# Putative universal stress protein (CTHT_0042380) in Chaetomium thermophilum

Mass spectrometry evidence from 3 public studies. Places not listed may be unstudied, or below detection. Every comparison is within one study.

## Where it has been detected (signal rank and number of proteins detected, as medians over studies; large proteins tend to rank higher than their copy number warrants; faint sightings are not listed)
- cultured cells | no. 1100 of 5000 (1 study)
- mycelium | no. 2100 of 3700 (1 study)

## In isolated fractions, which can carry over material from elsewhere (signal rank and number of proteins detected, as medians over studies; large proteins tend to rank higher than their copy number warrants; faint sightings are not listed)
- cultured cells, high-molecular-weight SEC fractions | no. 720 of 3000 (1 study)